== Bacillus subtilis yjdA Uncharacterized oxidoreductase YjdA ==

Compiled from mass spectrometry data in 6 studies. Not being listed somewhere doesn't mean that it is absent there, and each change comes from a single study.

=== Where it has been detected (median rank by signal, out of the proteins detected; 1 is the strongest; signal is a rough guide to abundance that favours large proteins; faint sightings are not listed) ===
- cultured cells: rank 660 of 1700 (5 studies, 300 to 1200)
- pellicle biofilm: rank 960 of 2500 (1 study)

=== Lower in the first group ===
- Bacillus subtilis 168 cells grown in LB | ymcA deletion vs wild type, late exponential phase | 1.8× (n=4)